Proteus mirabilis L-threonine 3-dehydrogenase (tdh) [B4F134]

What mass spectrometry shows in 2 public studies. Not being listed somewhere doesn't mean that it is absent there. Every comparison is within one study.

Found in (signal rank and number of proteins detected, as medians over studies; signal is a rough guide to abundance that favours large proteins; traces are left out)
- biofilm (Proteus mirabilis with Escherichia coli) | #860 of 5300 (1 study)
- biofilm (Proteus mirabilis with Escherichia coli with Enterococcus faecalis) | #990 of 5700 (1 study)
- biofilm (Proteus mirabilis with Enterococcus faecalis) | #1000 of 5000 (1 study)
- cultured cells | #610 of 1700 (1 study)